**AL7 (PHD finger protein ALFIN-LIKE 7), Arabidopsis thaliana [Q8LA16]**

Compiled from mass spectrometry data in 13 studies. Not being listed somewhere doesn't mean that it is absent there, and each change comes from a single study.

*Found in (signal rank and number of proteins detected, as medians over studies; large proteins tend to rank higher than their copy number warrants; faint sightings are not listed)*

• mature pollen | #1000 of 3700 (1 study)
• seedling | #2500 of 4700 (5 studies, 1600 to 3500)
• seed | #4200 of 7800 (1 study)
• whole plant | #4500 of 7500 (2 studies, 2500 to 6500)

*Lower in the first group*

• Arabidopsis thaliana Col-0 plants; nitrogen starvation vs control with nitrogen: 4.1-fold (n=4)
• Arabidopsis thaliana plants; carbon starvation vs control with carbon, in atg5 knockout: 2.4-fold (n=4)
• Arabidopsis thaliana plants; nitrogen starvation vs control with nitrogen, in atg5 knockout: 20-fold (n=4)
• Arabidopsis thaliana plants; nitrogen starvation vs control with nitrogen, in atg7 knockout: 12-fold (n=4)
• Arabidopsis thaliana plants; nitrogen starvation vs control with nitrogen, in atg8 nine-gene mutant: 8.5-fold (n=4)

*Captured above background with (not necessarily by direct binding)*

• anti-GFP pull-downs from leaves of adult Arabidopsis thaliana plants inoculated with Pseudomonas syringae pv. tomato DC3000 (HopZ1a); YFP-RH3 pull-down vs untransformed control, Pst DC3000 (HopZ1a) inoculated: quantified only in RH3 HopZ1a (n=3)
• biotin-labelled streptavidin pull-downs from transgenic Arabidopsis thaliana seedlings expressing nuclear TurboID-YFP; histone H2B-TurboID pull-down vs nuclear TurboID-YFP control: 3.1-fold (n=3)
• GFP-trap pull-downs from nuclei of Arabidopsis thaliana shoot tissue; AP1 pull-down vs YFP alone: 4.7-fold (n=3)